PBANKA_1231800 (60S ribosomal protein L12, putative), Plasmodium berghei

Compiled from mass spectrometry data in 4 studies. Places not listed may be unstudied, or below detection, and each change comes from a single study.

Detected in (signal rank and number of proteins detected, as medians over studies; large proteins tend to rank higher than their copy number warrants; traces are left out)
* schizonts: rank 200 of 1800 (1 study)
* salivary gland (Anopheles gambiae with Plasmodium berghei): rank 270 of 3000 (1 study)
* zygotes: rank 390 of 1200 (1 study)

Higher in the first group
* salivary glands of adult female Anopheles gambiae mosquitoes | Plasmodium berghei infection vs uninfected | quantified only in P. berghei infected (n=3)

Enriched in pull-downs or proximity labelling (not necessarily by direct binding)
* anti-RFP pull-downs from Plasmodium berghei ANKA schizonts | mCherry-PP1c pull-down vs wild-type control pull-down | 2.3-fold (n=5)